## Arabidopsis thaliana CAR7 – Protein C2-DOMAIN ABA-RELATED 7

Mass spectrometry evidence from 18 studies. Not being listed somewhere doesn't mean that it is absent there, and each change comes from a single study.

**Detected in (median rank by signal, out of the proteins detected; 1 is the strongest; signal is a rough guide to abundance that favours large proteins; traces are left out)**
* seed [rank 630 of 1400 (3 studies, 580 to 890)]
* leaf [rank 1800 of 3700 (1 study)]
* shoot [rank 2500 of 5300 (2 studies, 2000 to 2900)]
* seedling [rank 3100 of 6100 (3 studies, 1400 to 4100)]
* root [rank 3500 of 7100 (4 studies, 2200 to 5400)]
* whole plant [rank 3600 of 6500 (3 studies, 2800 to 4800)]

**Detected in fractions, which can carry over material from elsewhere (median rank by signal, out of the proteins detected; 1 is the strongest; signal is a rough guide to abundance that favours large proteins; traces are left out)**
* seed, monosomes [rank 600 of 6300 (1 study)]
* seed, polysomes [rank 1800 of 6400 (1 study)]

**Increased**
* pNHP1 line vs wild type [leaves of 28-day-old Arabidopsis thaliana plants]: 1.6x (n=3)
* pNHP2 line vs wild type [leaves of 28-day-old Arabidopsis thaliana plants]: 1.7x (n=3)
* Cvi-0 vs Col-0, imbibed seeds, monosomal fraction [seeds of Arabidopsis thaliana accession Cvi-0 vs seeds of Arabidopsis thaliana accession Col-0]: 6x (n=3)
* Cvi-0 vs Col-0, imbibed seeds, polysomal fraction [seeds of Arabidopsis thaliana accession Cvi-0 vs seeds of Arabidopsis thaliana accession Col-0]: 2.8x (n=3)
* 150 mM NaCl for 2 days vs untreated, in Col-0 [seedlings of Arabidopsis thaliana Col-0]: 2.4x (n=3)
* snap33-1 mutant vs wild type [12-day-old Arabidopsis thaliana seedlings]: 2.6x (n=3)
* carbon starvation vs control with carbon [Arabidopsis thaliana Col-0 plants]: 1.9x (n=4)
* carbon starvation vs control with carbon, in atg5 knockout [Arabidopsis thaliana plants]: 1.7x (n=4)
* nitrogen starvation vs control with nitrogen, in atg7 knockout [Arabidopsis thaliana plants]: 2.2x (n=4)

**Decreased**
* 48 h vs 26 h after imbibition [seeds of Arabidopsis thaliana Col-0]: 2.9x (n=3)
* imbibed (48 h) vs after-ripened seeds, monosomal fraction [seeds of Arabidopsis thaliana accession Col-0]: 4.6x (n=3)